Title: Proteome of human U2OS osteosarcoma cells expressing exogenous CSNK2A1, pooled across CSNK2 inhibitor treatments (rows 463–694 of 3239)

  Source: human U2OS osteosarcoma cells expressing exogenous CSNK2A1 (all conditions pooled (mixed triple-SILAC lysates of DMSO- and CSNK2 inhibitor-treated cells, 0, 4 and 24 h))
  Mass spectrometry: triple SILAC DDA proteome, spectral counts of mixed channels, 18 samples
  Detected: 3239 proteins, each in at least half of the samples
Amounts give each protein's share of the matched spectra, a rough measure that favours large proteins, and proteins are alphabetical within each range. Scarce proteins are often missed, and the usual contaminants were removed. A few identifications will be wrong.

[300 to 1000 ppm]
  ABCE1, ATP-binding cassette sub-family E member 1
  ABCF1, ATP-binding cassette sub-family F member 1
  ACAA2, 3-ketoacyl-CoA thiolase, mitochondrial
  ACAT1, Acetyl-CoA acetyltransferase, mitochondrial
  ACTG1, Actin, cytoplasmic 2
  ACTR2, Actin-related protein 2
  ADH5, Alcohol dehydrogenase class-3
  AHNAK2, Protein AHNAK2
  AIMP1, Aminoacyl tRNA synthase complex-interacting multifunctional protein 1
  AK2, Adenylate kinase 2, mitochondrial
  AKR1B1, Aldo-keto reductase family 1 member B1
  ALDH2, Aldehyde dehydrogenase, mitochondrial
  ANLN, Anillin
  ANXA7, Annexin A7
  AP2A1, AP-2 complex subunit alpha-1
  APOBEC3A/APOBEC3B, DNA dC->dU-editing enzyme APOBEC-3A
  ARF3/ARF1, ADP-ribosylation factor 3
  ARHGAP1, Rho GTPase-activating protein 1
  ARPC1B, Actin-related protein 2/3 complex subunit 1B
  ATL3, Atlastin-3
  BTF3, Transcription factor BTF3
  BUB3, Mitotic checkpoint protein BUB3
  BZW1, eIF5-mimic protein 2
  CACYBP, Calcyclin-binding protein
  CALU, Calumenin
  CARS1, Cysteine--tRNA ligase, cytoplasmic
  CBX3, Chromobox protein homolog 3
  CD44, CD44 antigen
  CDC5L, Cell division cycle 5-like protein
  CKB, Creatine kinase B-type
  COPE, Coatomer subunit epsilon
  CPNE3/CPNE6/CPNE8/…, Copine-3
  CSRP1, Cysteine and glycine-rich protein 1
  CTNNB1, Catenin beta-1
  CTSB, Cathepsin B
  CTTN, Src substrate cortactin
  CYFIP1, Cytoplasmic FMR1-interacting protein 1
  CYRIB, CYFIP-related Rac1 interactor B
  DBNL, Drebrin-like protein
  DDOST, Dolichyl-diphosphooligosaccharide--protein glycosyltransferase 48 kDa subunit
  DDX19A/DDX25, ATP-dependent RNA helicase DDX19A
  DDX47, Probable ATP-dependent RNA helicase DDX47
  DLD, Dihydrolipoyl dehydrogenase, mitochondrial
  DPP3, Dipeptidyl peptidase 3
  DUT, Deoxyuridine 5'-triphosphate nucleotidohydrolase
  DYSF/MYOF, Dysferlin
  ECHS1, Enoyl-CoA hydratase, mitochondrial
  EEF1B2, Elongation factor 1-beta
  EIF2A, Eukaryotic translation initiation factor 2A
  EIF2S2, Eukaryotic translation initiation factor 2 subunit 2
  EIF3F, Eukaryotic translation initiation factor 3 subunit F
  EIF3G, Eukaryotic translation initiation factor 3 subunit G
  EPB41L2, Band 4.1-like protein 2
  ESD, S-formylglutathione hydrolase
  ETF1, Eukaryotic peptide chain release factor subunit 1
  ETFA, Electron transfer flavoprotein subunit alpha, mitochondrial
  ETFB, Electron transfer flavoprotein subunit beta
  EWSR1, RNA-binding protein EWS
  FAM98B, Protein FAM98B
  FDPS, Farnesyl pyrophosphate synthase
  FHL1, Four and a half LIM domains protein 1
  FHL2, Four and a half LIM domains protein 2
  FKBP3, Peptidyl-prolyl cis-trans isomerase FKBP3
  FTSJ3, pre-rRNA 2'-O-ribose RNA methyltransferase FTSJ3
  GALE, UDP-glucose 4-epimerase
  GDI1, Rab GDP dissociation inhibitor alpha
  GEMIN5, Gem-associated protein 5
  GFPT1, Glutamine--fructose-6-phosphate aminotransferase [isomerizing] 1
  GRHPR, Glyoxylate reductase/hydroxypyruvate reductase
  GSN, Gelsolin
  GSR, Glutathione reductase, mitochondrial
  GSTO1, Glutathione S-transferase omega-1
  H1-0, Histone H1.0
  HAT1, Histone acetyltransferase type B catalytic subunit
  HCFC1, Host cell factor 1
  HEATR1, HEAT repeat-containing protein 1
  HIBADH, 3-hydroxyisobutyrate dehydrogenase, mitochondrial
  HNRNPAB, Heterogeneous nuclear ribonucleoprotein A/B
  HNRNPDL, Heterogeneous nuclear ribonucleoprotein D-like
  HNRNPH3, Heterogeneous nuclear ribonucleoprotein H3
  HP1BP3, Heterochromatin protein 1-binding protein 3
  IL18, Interleukin-18
  IPO4, Importin-4
  IPO9, Importin-9
  KHDRBS1/KHDRBS2, KH domain-containing, RNA-binding, signal transduction-associated protein 1
  KIF11, Kinesin-like protein KIF11
  KPNA5/KPNA6, Importin subunit alpha-6
  LAP3, Cytosol aminopeptidase
  LARP1B/LARP1, La-related protein 1B
  LIMA1, LIM domain and actin-binding protein 1
  MAPK1/MAPK4/MAPK6, Mitogen-activated protein kinase 1
  MAT2A/MAT1A, S-adenosylmethionine synthase isoform type-2
  MCTS1, Malignant T-cell-amplified sequence 1
  MMS19, MMS19 nucleotide excision repair protein homolog
  MYBBP1A, Myb-binding protein 1A
  NAA16/NAA15, N-alpha-acetyltransferase 16, NatA auxiliary subunit
  NACA/NACA4P, Nascent polypeptide-associated complex subunit alpha, muscle-specific form
  NAP1L4, Nucleosome assembly protein 1-like 4
  NCAPG, Condensin complex subunit 3
  NCKAP1, Nck-associated protein 1
  NDUFS1, NADH-ubiquinone oxidoreductase 75 kDa subunit, mitochondrial
  NMT1, Glycylpeptide N-tetradecanoyltransferase 1
  NNMT, Nicotinamide N-methyltransferase
  NUDT21, Cleavage and polyadenylation specificity factor subunit 5
  NUP155, Nuclear pore complex protein Nup155
  OAT, Ornithine aminotransferase, mitochondrial
  OGDH, 2-oxoglutarate dehydrogenase complex component E1
  OTUB1, Ubiquitin thioesterase OTUB1
  PABPC4, Polyadenylate-binding protein 4
  PAK2, Serine/threonine-protein kinase PAK 2
  PALLD, Palladin
  PBK, Lymphokine-activated killer T-cell-originated protein kinase
  PDCD11, Protein RRP5 homolog
  PDHB, Pyruvate dehydrogenase E1 component subunit beta, mitochondrial
  PDIA4, Protein disulfide-isomerase A4
  PDLIM4, PDZ and LIM domain protein 4
  PDS5A, Sister chromatid cohesion protein PDS5 homolog A
  PDXK, Pyridoxal kinase
  PEBP1, Phosphatidylethanolamine-binding protein 1
  PELP1, Proline-, glutamic acid- and leucine-rich protein 1
  PFAS, Phosphoribosylformylglycinamidine synthase
  PFN2, Profilin-2
  PGM1, Phosphoglucomutase-1
  PITPNB, Phosphatidylinositol transfer protein beta isoform
  PLAA, Phospholipase A-2-activating protein
  PNPT1, Polyribonucleotide nucleotidyltransferase 1, mitochondrial
  POLR2B, DNA-directed RNA polymerase II subunit RPB2
  POR, NADPH--cytochrome P450 reductase
  PRDX2, Peroxiredoxin-2
  PRKAA2/PRKAA1, 5'-AMP-activated protein kinase catalytic subunit alpha-2
  PRMT5, Protein arginine N-methyltransferase 5
  PRPS1, Ribose-phosphate pyrophosphokinase 1
  PSMA2, Proteasome subunit alpha type-2
  PSMA3, Proteasome subunit alpha type-3
  PSMA6, Proteasome subunit alpha type-6
  PSMB1, Proteasome subunit beta type-1
  PSMB2, Proteasome subunit beta type-2
  PSMB5, Proteasome subunit beta type-5
  PSMC1, 26S proteasome regulatory subunit 4
  PSMC4, 26S proteasome regulatory subunit 6B
  PSMD13, 26S proteasome non-ATPase regulatory subunit 13
  PSMD4, 26S proteasome non-ATPase regulatory subunit 4
  PSMD5, 26S proteasome non-ATPase regulatory subunit 5
  PSMD6, 26S proteasome non-ATPase regulatory subunit 6
  PSME1, Proteasome activator complex subunit 1
  PSME2, Proteasome activator complex subunit 2
  PTGES3, Prostaglandin E synthase 3
  PYGB, Glycogen phosphorylase, brain form
  PYGL, Glycogen phosphorylase, liver form
  RAB1A, Ras-related protein Rab-1A
  RAB25/RAB11A/RAB11B, Ras-related protein Rab-25
  RAB5C, Ras-related protein Rab-5C
  RAD23B, UV excision repair protein RAD23 homolog B
  RANBP2, E3 SUMO-protein ligase RanBP2
  RBM25, RNA-binding protein 25
  RBM39/RBM23, RNA-binding protein 39
  RBMXL2/RBMX/RBMXL3, RNA-binding motif protein, X-linked-like-2
  RCC1, Regulator of chromosome condensation
  RDX, Radixin
  RHOC/RHOB, Rho-related GTP-binding protein RhoC
  RHOQ/CDC42/RHOJ, Rho-related GTP-binding protein RhoQ
  RNPEP, Aminopeptidase B
  RPL11, Large ribosomal subunit protein uL5
  RPL13A/RPL13AP3, Large ribosomal subunit protein uL13
  RPL14, Large ribosomal subunit protein eL14
  RPL15, Large ribosomal subunit protein eL15
  RPL17, Large ribosomal subunit protein uL22
  RPL18, Large ribosomal subunit protein eL18
  RPL19, Large ribosomal subunit protein eL19
  RPL21, Large ribosomal subunit protein eL21
  RPL22, Large ribosomal subunit protein eL22
  RPL23A, Large ribosomal subunit protein uL23
  RPL24, Large ribosomal subunit protein eL24
  RPL27, Large ribosomal subunit protein eL27
  RPL27A, Large ribosomal subunit protein uL15
  RPL32, Large ribosomal subunit protein eL32
  RPS15A, Small ribosomal subunit protein uS8
  RPS16, Small ribosomal subunit protein uS9
  RPS17, Small ribosomal subunit protein eS17
  RPS20, Small ribosomal subunit protein uS10
  RPS21, Small ribosomal subunit protein eS21
  RPS23, Small ribosomal subunit protein uS12
  RPS24, Small ribosomal subunit protein eS24
  SAFB, Scaffold attachment factor B1
  SARS1, Serine--tRNA ligase, cytoplasmic
  SCRN1, Secernin-1
  SDHA, Succinate dehydrogenase [ubiquinone] flavoprotein subunit, mitochondrial
  SEC22B, Vesicle-trafficking protein SEC22b
  SEC23A, Protein transport protein Sec23A
  SEC31A, Protein transport protein Sec31A
  SEPTIN11, Septin-11
  SERBP1, SERPINE1 mRNA-binding protein 1
  SF3A3, Splicing factor 3A subunit 3
  SLC25A13, Electrogenic aspartate/glutamate antiporter SLC25A13, mitochondrial
  SMARCA5, SWI/SNF-related matrix-associated actin-dependent regulator of chromatin subfamily A member 5
  SMARCC1, SWI/SNF complex subunit SMARCC1
  SMC2, Structural maintenance of chromosomes protein 2
  SMC3, Structural maintenance of chromosomes protein 3
  SMC4, Structural maintenance of chromosomes protein 4
  SNRPA1, U2 small nuclear ribonucleoprotein A'
  SNU13, NHP2-like protein 1
  SRP68, Signal recognition particle subunit SRP68
  SRP72, Signal recognition particle subunit SRP72
  SRRM2, Serine/arginine repetitive matrix protein 2
  SRRT, Serrate RNA effector molecule homolog
  SRSF7, Serine/arginine-rich splicing factor 7
  SUB1, Activated RNA polymerase II transcriptional coactivator p15
  SUGT1, Protein SGT1 homolog
  TALDO1, Transaldolase
  TARDBP, TAR DNA-binding protein 43
  THRAP3, Thyroid hormone receptor-associated protein 3
  TOP1/TOP1MT, DNA topoisomerase 1
  TPM3, Tropomyosin alpha-3 chain
  TPT1, Translationally-controlled tumor protein
  TRIM25, E3 ubiquitin/ISG15 ligase TRIM25
  TUBA1A, Tubulin alpha-1A chain
  TUBA1C, Tubulin alpha-1C chain
  TUBB3, Tubulin beta-3 chain
  TUBB8B/TUBB8, Tubulin beta 8B
  TXLNA, Alpha-taxilin
  TXNDC5, Thioredoxin domain-containing protein 5
  UBA6, Ubiquitin-like modifier-activating enzyme 6
  UBAP2L, Ubiquitin-associated protein 2-like
  UGGT1, UDP-glucose:glycoprotein glucosyltransferase 1
  UGP2, UTP--glucose-1-phosphate uridylyltransferase
  UPF1, Regulator of nonsense transcripts 1
  USP7, Ubiquitin carboxyl-terminal hydrolase 7
  VAT1, Synaptic vesicle membrane protein VAT-1 homolog
  XRN2, 5'-3' exoribonuclease 2
  YWHAG, 14-3-3 protein gamma
  ZNF185, Zinc finger protein 185
  ZYX, Zyxin